**betaTry, Trypsin beta in Drosophila melanogaster**

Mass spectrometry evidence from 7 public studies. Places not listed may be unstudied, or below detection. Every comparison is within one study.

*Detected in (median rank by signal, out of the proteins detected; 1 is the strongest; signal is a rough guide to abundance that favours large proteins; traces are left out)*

midgut  no. 570 of 1400 (3 studies, 300 to 920)
whole body  no. 1800 of 4900 (2 studies, 1700 to 2000)

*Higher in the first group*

POLγ exonuclease-deficient mtDNA mutator vs tamas wild-type control, in whole third instar Drosophila melanogaster larvae: 4.5x (n=4)

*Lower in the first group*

P. entomophila infection (6 h) vs uninfected, in dissected guts of adult male Drosophila melanogaster: 5.1x (n=5)
P. entomophila infection (16 h) vs uninfected, in dissected guts of adult male Drosophila melanogaster: 28x (n=5)
P. entomophila infection (16 h) vs uninfected, in dissected guts of adult female Drosophila melanogaster: 23x (n=5)
0 h RPF vs -4 h RPF, in midguts of w1118 Drosophila melanogaster animals: 7.4x (n=4)
+2 h RPF vs 0 h RPF, in midguts of w1118 Drosophila melanogaster animals: 2.5x (n=4)